Akkermansia muciniphila grpE – Protein GrpE

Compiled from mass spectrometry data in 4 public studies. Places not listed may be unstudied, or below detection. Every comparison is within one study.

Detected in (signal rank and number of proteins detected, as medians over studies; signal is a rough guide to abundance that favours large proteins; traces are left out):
  cultured cells: rank 310 of 950 (2 studies, 180 to 430)
  feces (Mus musculus with Bacteroides caecimuris with Akkermansia muciniphila): rank 2600 of 3900 (1 study)

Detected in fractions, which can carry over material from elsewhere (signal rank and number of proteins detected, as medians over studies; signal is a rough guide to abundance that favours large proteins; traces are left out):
  cultured cells, EV-free supernatant: rank 100 of 1000 (1 study)

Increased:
  added Akkermansia muciniphila vs Bacteroides caecimuris alone, in control mice — feces of gnotobiotic mice colonized with Bacteroides caecimuris — quantified only in wild type, +Akkermansia (n=6)

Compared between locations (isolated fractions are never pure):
  extracellular vesicles vs EV-free supernatant — secreted fractions of Akkermansia muciniphila culture medium — 100x lower (n=3)